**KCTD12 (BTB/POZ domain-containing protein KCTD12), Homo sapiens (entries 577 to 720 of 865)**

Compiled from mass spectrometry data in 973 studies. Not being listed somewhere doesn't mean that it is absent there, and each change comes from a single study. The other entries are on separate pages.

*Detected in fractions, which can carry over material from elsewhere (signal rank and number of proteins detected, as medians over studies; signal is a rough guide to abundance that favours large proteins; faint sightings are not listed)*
- HEK293F cells, microsomes [no. 780 of 3500 (1 study)]
- stem cells from human exfoliated deciduous teeth, culture medium [no. 600 of 2100 (1 study)]
- umbilical vein endothelial cells, mitochondria [no. 740 of 2900 (1 study)]
- amniotic fluid, extracellular vesicles [no. 880 of 4100 (2 studies, 560 to 1200)]
- cerebral cortex, microvessels [no. 1100 of 6100 (1 study)]
- kidney organoids, extracellular matrix [no. 900 of 3500 (1 study)]
- HEK293 cells, soluble fraction [no. 990 of 4300 (1 study)]
- NLF cells, plasma membrane [no. 1000 of 4300 (1 study)]
- Expi293F cells, extracellular vesicles [no. 840 of 2900 (1 study)]
- iPSC-derived astrocytes, extracellular vesicles [no. 980 of 3600 (1 study)]
- MDA-MB-231 cells, cytosol [no. 1100 of 4200 (1 study)]
- LAPC-4 cells, extracellular vesicles [no. 1400 of 5600 (1 study)]
- HEK293T cells, extracellular vesicles [no. 1200 of 4200 (1 study)]
- foreskin fibroblasts, cytoplasm [no. 1500 of 5900 (1 study)]
- NGP cells, plasma membrane [no. 1600 of 5500 (1 study)]

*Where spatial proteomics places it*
- cytosol (UniProt gives presynaptic cell membrane and postsynaptic cell membrane) [U2OS cells, Flp-In 293 cells, HFFF2 cells, HEK293 cells, SGBS adipocytes, iPSC-CMs]
- cytoplasm (UniProt gives presynaptic cell membrane and postsynaptic cell membrane) [MRC-5 cells, fibroblasts]

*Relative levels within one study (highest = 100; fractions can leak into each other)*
- autonomic ganglia cancer cell lines 100, thyroid cancer cells 72, upper aerodigestive tract cancer cell lines 25, central nervous system cancer cell lines 21, down to endometrium cancer cell lines 3
- HCC70 cells 100, HCC1187 cells 31, HCC1937 cells 27, BT-549 cells 20, down to SK-BR-3 cells 11
- MDA-MB-157 cells 100, HCC38 cells 71, SUM149PT cells 36, HCC1143 cells 35, down to T47D cells 14
- MDA-MB-231 cells 100, HCC1599 cells 95, BT-549 cells 83, HCC2157 cells 61, down to MDA-MB-468 cells 22
- SQ20B cells 100, SCC61 cells 20, JSQ-3 cells 3
- Kupffer cells 100, liver sinusoidal endothelial cells 99, hepatic stellate cells 38
- embryoid bodies 100, foreskin fibroblasts 41, embryonic stem cells 31
- SIG-M5 cells 100, OCI-AML3 cells 97, OCI-AML2 cells 49, SKM-1 cells 38, down to UT-7 cells 2
- RPMI-7951 cells 100, SK-MEL-1 cells 42, SK-MEL-3 cells 23, G-361 cells 11, down to SH-4 cells 1
- COG-LL-355h cells 100, COG-LL-394h cells 86, A3 cells 80, SEM cells 73, down to 697 cells 9
- COR-L24 cells 100, KYSE-270 cells 30, SU.86.86 cells 27, TT cells 1
- foreskin fibroblasts 100, 2102Ep cells 4
- cerebral cortex 100, cerebellar white matter 71, cerebellar cortex 62, spinal cord 34, down to lateral ganglionic eminence 8
- NUGC cells 100
- HUVEC 100, iPSC-derived endothelial cells 59, induced pluripotent stem cells 3
- SK-N-AS cells 100, HEK293T cells 80, CAL-33 cells 17, Jurkat cells 3
- skull 100, vertebra 48, pelvis 38
- stromal vascular fraction 100, white adipose tissue 56, adipocytes 13
- HEK293T cells 100, U2OS cells 8, HCT116 cells 3, RPE1 cells 3
- SNU-387 cells 100, SNU-182 cells 67, PH5CH hepatocytes 32, HLE cells 1
- NCI-H1975 cells 100, LPS141 cells 45, Jurkat cells 39, SK-MEL-147 cells 39, down to NCI-H2030 cells 4
- HEK293 cells 100, Jurkat cells 61, GAMG cells 22, RKO cells 18, down to K562 cells 2
- SNU-387 cells 100, SNU-182 cells 67, PH5CH-LTm cells 62, PH5CH cells 32, down to HLE cells 1
- OVSAHO cells 100, ES-2 cells 28, KURAMOCHI cells 20, NIH:OVCAR-3 cells 9, down to SK-OV-3 cells 6
- gastric tumor stroma 100, gastric tumor tissue immune cells 52, gastric tumor tissue 42
- NOMO-1 cells 100
- MDA-MB-231 cells 100, MCF10A cells 41, BT-549 cells 40
- fractions of HEK293T cells: whole 100, microsomes 77, REEP5-positive ER membrane vesicles 35
- fractions of HEK293T cells: whole 100, microsomes 63, SEC61b-positive ER membrane vesicles 36
- fractions of aorta: heparin cation exchange peak 100, anion exchange late peak 18, whole extract 17

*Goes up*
- human 22Rv1 prostate cancer cells | PeS-9 (4 µM, 48 h) vs DMSO vehicle | quantified only in PeS-9 48 h (n=3)
- BRAF-inhibitor-resistant human A375R melanoma cells selected with PLX4032 vs human A375 melanoma cells | BRAF-inhibitor-resistant A375R vs parental A375, both DMSO-treated | 2-fold (n=4)
- human acute myeloid leukaemia cells | TGS1 knockdown vs control shRNA | 1.7-fold (n=3)
- extracellular vesicles isolated from human amniotic fluid | term vs second trimester gestation | 2.5-fold (n=6)
- primary B cells isolated from human peripheral blood and cultured | EBV infection (4 days) vs uninfected | 2.1-fold (n=3)
- primary B cells isolated from human peripheral blood and cultured | EBV infection (7 days) vs uninfected | 2.4-fold (n=3)
- chromatin fraction of human BLaER1 cells | 24 h after induction vs uninduced, both DMSO vehicle | 5.4-fold (n=3)
- primary human brain microvascular endothelial cells expanded in culture | 100 µM paraquat (24 h) vs untreated | 1.9-fold (n=3)
- engineered cardiac microtissues from human embryonic stem cell-derived cardiomyocytes and fibroblasts | hESC-macrophage engraftment vs no macrophages, day 3 | 2.4-fold (n=7)
- brain microvessels isolated from post-mortem human cortex | development group (neonates and infants) vs children and adults | 1.9-fold (n=10)
- human cerebral organoids derived from stem cells | day 25 vs day 0 of differentiation | 1.3-fold (n=4)
- human cerebral organoids derived from stem cells | day 43 vs day 0 of differentiation | 2-fold (n=4)
- human cerebral organoids derived from stem cells | day 70 vs day 0 of differentiation | 3.4-fold (n=4)
- human cerebral organoids derived from stem cells | day 120 vs day 0 of differentiation | 3.9-fold (n=4)
- human CHLA-10 Ewing sarcoma cells with doxycycline-inducible EWSR1-FLI1 shRNA | doxycycline-induced EWSR1-FLI1 knockdown vs untreated | 2.3-fold (n=3)
- primary human coronary artery endothelial cells cultured for 7 days | 1% O2 vs 20% O2 for 7 days | 1.8-fold (n=5)
- 10-week cortical organoids differentiated from human induced pluripotent stem cells vs human induced pluripotent stem cells (UCLiOO017-A-1 line) | cortical organoids (IDMA medium) vs undifferentiated iPSCs | 27-fold (n=3)
- 10-week cortical organoids differentiated from human induced pluripotent stem cells vs human induced pluripotent stem cells (UCLiOO017-A-1 line) | cortical organoids (BrainPhys medium) vs undifferentiated iPSCs | 16-fold (n=3)
- cultured human cells | Toxoplasma gondii infection vs uninfected | 1.8-fold (n=6)
- cultured human cells | covalent PIN1 inhibitor CL71 vs DMSO | 1.3-fold (n=2)
- cultured human cells (FamC set) | Torin plus CK2 inhibitor vs Torin alone | 1.4-fold (n=4)
- human Daoy medulloblastoma cells | LIN28B siRNA vs non-targeting control siRNA | 4.4-fold (n=3)
- normal human dermal fibroblasts cultured in vitro | conversion into adipocyte-like cells vs non-converted fibroblasts | 2-fold (n=6)
- human neural stem cells differentiated in culture for 14 days vs human neural stem cells in culture | 14 days of differentiation (PBS) vs undifferentiated | 1.9-fold (n=3)
- embryoid bodies differentiated from human hi12 iPSCs vs human hi12 induced pluripotent stem cells | embryoid bodies vs iPSCs | 2.3-fold (n=3)
- embryoid bodies differentiated from human HS980 embryonic stem cells vs human HS980 embryonic stem cells | embryoid body differentiation vs undifferentiated stem cells | 3.2-fold (n=3)
- human HaCaT keratinocyte cell pellets | IL-1β vs vehicle control | 1.5-fold (n=5)
- human Hap1 cells | chloroquine vs untreated | 1.5-fold (n=2)
- human HCC827 lung adenocarcinoma cells | gefitinib-resistant HCC827/GR vs parental HCC827 | 4.2-fold (n=3)
- human HEK293 Flp-In T-REx cells | ATP5MG-tFT expression vs no fusion protein | 1.5-fold (n=4)
- extracellular vesicles from human HEK-293T cells | TSPAN3 overexpression vs CD63 overexpression | 1.5-fold (n=3)
- human HEK293T cells | NDUFB10 knockout vs wild type | 1.7-fold (n=3)
- human HEK293T cells | MG132 vs DMSO in cysteine-free medium | 1.9-fold (n=4)
- human HL-60 cells | ATRA (10 µM, 72 h) vs no ATRA, wild type | quantified only in WT 72 h ATRA (n=2)
- human HMC3 microglia cells | PLD3 knockout vs wild type | 1.6-fold (n=3)
- NP-40-soluble fraction of human IMR90 lung fibroblasts | replicative senescent vs proliferative | 1.6-fold (n=4)
- NP-40-soluble fraction of human IMR90 lung fibroblasts | replicative senescent vs proliferative, both ATP-supplemented | 1.9-fold (n=4)
- total lysate of human IMR90 lung fibroblasts | replicative senescent vs proliferative | 1.5-fold (n=4)
- proliferative early-passage human IMR90 lung fibroblasts | hydrogen peroxide (2 h, lysed 24 h later) vs untreated | 1.5-fold (n=3)
- human hiPSC-derived Ngn2-induced neurons vs human hiPSCs | Ngn2-induced neurons (18 days) vs hiPSCs | 1.9-fold (n=2)
- H9 human embryonic stem cells differentiating into induced neurons by NGN2 induction | day 1 vs day 0 of neuronal differentiation | 2.3-fold (n=2)
- H9 human embryonic stem cells differentiating into induced neurons by NGN2 induction | day 2 vs day 0 of neuronal differentiation | 11-fold (n=2)
- H9 human embryonic stem cells differentiating into induced neurons by NGN2 induction | day 4 vs day 0 of neuronal differentiation | 12-fold (n=2)
- H9 human embryonic stem cells differentiating into induced neurons by NGN2 induction | day 6 vs day 0 of neuronal differentiation | 9.1-fold (n=2); this study has 3 more such comparisons
- human iPSC-derived cells carrying doxycycline-inducible NGN2, cultured feeder-free | day 7 of neuronal induction vs undifferentiated iPSCs | 7.3-fold (n=3)
- human iPSC-derived cells carrying doxycycline-inducible NGN2, cultured feeder-free | day 14 of neuronal induction vs undifferentiated iPSCs | 8.8-fold (n=3)
- infrarenal abdominal aorta tissue from human adults | aneurysm tissue without thrombus vs control aorta | 1.7-fold (n=5)
- human iPSC-derived cardiomyocytes | day 60 vs day 5 of maturation, wild type | 48-fold (n=3)
- human iPSC-derived cardiomyocytes | day 60 vs day 5 of maturation, cTnC D65A mutant | 86-fold (n=3)
- human iPSC-derived endothelial cells vs human induced pluripotent stem cells | iPSC-derived endothelial cells (day 21) vs undifferentiated iPSCs | 14-fold (n=3)
- human KOLF2.1J iPSCs differentiated into neurons in culture | day 3 of neuronal differentiation vs undifferentiated iPSCs | 12-fold (n=5)
- human KOLF2.1J iPSCs differentiated into neurons in culture | day 7 of neuronal differentiation vs undifferentiated iPSCs | 3.5-fold (n=5)
- human KOLF2.1J iPSCs differentiated into neurons in culture | day 10 of neuronal differentiation vs undifferentiated iPSCs | 2-fold (n=5)
- human KOLF2.1J iPSCs differentiated into neurons in culture | day 14 of neuronal differentiation vs undifferentiated iPSCs | 2.1-fold (n=5); this study has 2 more such comparisons
- human NGN3-inducible iPSC-derived neurons (NGN3m line) differentiated in culture | day 3 vs day 0 of doxycycline-induced NGN3 differentiation | quantified only in Day 3 (n=3)
- human NGN3-inducible iPSC-derived neurons (NGN3m line) differentiated in culture | day 5 vs day 0 of doxycycline-induced NGN3 differentiation | quantified only in Day 5 (n=3)
- adjacent non-tumour kidney tissue from patients with chromophobe renal cell carcinoma | chromophobe renal cell carcinoma tumour vs adjacent healthy kidney tissue | 2.3-fold (n=10)
- kidney organoids differentiated from human induced pluripotent stem cells | day 34 vs day 22 of differentiation | 2.6-fold (n=3)
- immortalized human KM155C25 skeletal muscle satellite cells | differentiation day 3 (72 h) vs proliferating myoblasts (day -1) | 1.5-fold (n=3)
- immortalized human KM155C25 skeletal muscle satellite cells | differentiation day 4 (96 h) vs proliferating myoblasts (day -1) | 1.7-fold (n=3)
- formalin-fixed paraffin-embedded liver tissue from patients with hepatocellular carcinoma | lymphocyte-rich hepatocellular carcinoma vs adjacent normal tissue | 2.5-fold (n=13)
- RIPA-soluble protein fraction of human liver tissue | severe alcohol-related hepatitis vs healthy liver | 5.6-fold (n=11)
- RIPA-soluble protein fraction of human liver tissue | alcohol-related cirrhosis vs healthy liver | 4.6-fold (n=11)
- liver tissue of adults | autoimmune hepatitis vs metabolic dysfunction-associated steatotic liver disease | 1.6-fold (n=15)
- human MDA-MB-231 breast cancer cells | palbociclib (7 days) vs DMSO, serum-free medium for the last 24 h | 1.3-fold (n=3)
- human MDA-MB-231 breast cancer cells vs human MCF-10A breast epithelial cells | MDA-MB-231 triple-negative breast cancer cells vs non-tumorigenic MCF-10A cells | 2.2-fold (n=9)
- WHO grade I meningioma tumour tissue from patients | formalin-fixed paraffin-embedded vs fresh frozen preservation | 2.7-fold (n=8)
- monocyte-derived myeloid cells from healthy human blood donors | CAF-induced MDSC vs immature dendritic cells | 1.8-fold (n=3)
- primary human myotubes differentiated in culture from skeletal muscle myoblasts in serum-free medium | day 10 vs day 1 of differentiation, without IGF1 | 2.6-fold (n=4)
- primary human myotubes differentiated in culture from skeletal muscle myoblasts in serum-free medium | day 10 vs day 1 of differentiation, with IGF1 | 1.8-fold (n=4)
- human NB1 neuroblastoma cells | ALKAL2 with lorlatinib vs ALKAL2 alone, 24 h | 1.4-fold (n=2)
- human PANC-1 pancreatic cancer cells | RMC-7977 (168 h) vs DMSO | 1.8-fold (n=3)
- formalin-fixed paraffin-embedded pancreas tissue from people | pancreatic ductal adenocarcinoma vs normal | 1.8-fold (n=9)
- laser-microdissected cells from formalin-fixed prostate tissue of a patient with signet ring cell carcinoma | signet ring carcinoma cells vs non-cancerous epithelial cells | 4.2-fold (n=3)
- human ReNcell neural stem cells differentiated into neurons | day 18 vs day 0 of neuronal induction, 2D culture | 2.6-fold (n=2)
- human SH-SY5Y neuroblastoma cells | heterozygous USP7 knockout vs wild type, undifferentiated | 1.6-fold (n=3)
- human SK-ES-1 Ewing sarcoma cells with doxycycline-inducible EWSR1-FLI1 shRNA | doxycycline-induced EWSR1-FLI1 knockdown vs untreated | 8.1-fold (n=3)
- human SKOV3-IP1 ovarian cancer cells | 500 nM decitabine vs untreated | quantified only in decitabine (n=3)
- intact dorsal forebrain-enriched telencephalic organoids grown from human H9 embryonic stem cells | day 90 vs day 60 | 1.7-fold (n=3)
- PMA-differentiated human THP-1 macrophages vs human THP-1 cells | PMA-differentiated M0 macrophages vs undifferentiated THP-1 monocytes | 5.3-fold (n=3)
- human naive pluripotent stem cells differentiated in 2D culture toward trophectoderm | 2% DMSO vs N2B27 medium without DMSO | 1.7-fold
- human umbilical vein endothelial cells (HUVEC) cultured under flow or static conditions | laminar shear stress vs static | 1.6-fold (n=4)
- human UM-Chor1 chordoma cells expressing Cas9 | TBXT-inhibiting DARPin D4 vs control DARPin E3_5, both with IGFBP3 knockout | quantified only in IGFBP3 KO + TBXT inhib. (n=3)
- human WI-38 fibroblast cells | aging vs control | 1.8-fold

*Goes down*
- human 22Rv1 prostate cancer cells vs human RWPE-1 benign prostate epithelial cells | 22Rv1 prostate cancer cells vs benign RWPE-1 cells, both in MEM | quantified only in RWPE-1 MEM (n=3)
- human A431 epidermoid carcinoma cells | gefitinib (48 h) vs untreated, both with control siRNA | 2.2-fold (n=3)
- human A549 lung adenocarcinoma cells | bleomycin (60 ug/mL, 72 h) vs DMSO control | 1.6-fold (n=5)
- adrenal gland tissue from children | adrenocortical tumour vs normal adrenal tissue | 1.9-fold (n=32)
- sorted CD14++CD16- classical blood monocytes of adults | ARDS vs healthy control | 2.4-fold (n=4)
- surgically resected breast tissue from patients with triple-negative breast cancer | triple-negative breast tumor vs matched adjacent non-tumor tissue | 1.9-fold (n=9)
- human CHLA-25 Ewing sarcoma cells with doxycycline-inducible EWSR1-ERG shRNA | doxycycline-induced EWSR1-ERG knockdown vs untreated | 1.5-fold (n=3)
- extracellular vesicles isolated from the interstitium of human colon tissue | colon tumour vs non-tumour mucosa | 2.8-fold (n=10)
- formalin-fixed paraffin-embedded tissue from colorectal cancer patients | primary colorectal cancer tumour vs normal colon tissue | 1.7-fold (n=16)
- colon tissue from colorectal cancer patients | colorectal cancer tumor vs adjacent normal tissue | 2.2-fold (n=45)
- cultured human cells | FBL knockdown vs scrambled control, 96 h | 1.5-fold (n=3)
- adipocytes differentiated in culture from stromal vascular fraction cells of human subcutaneous adipose tissue | rosiglitazone vs solvent control | 2.3-fold (n=7)
- microdissected parenchymal regions of pancreas from pancreatic ductal adenocarcinoma patients | neoplastic parenchyma vs histologically healthy acinar parenchyma | 2.1-fold (n=9)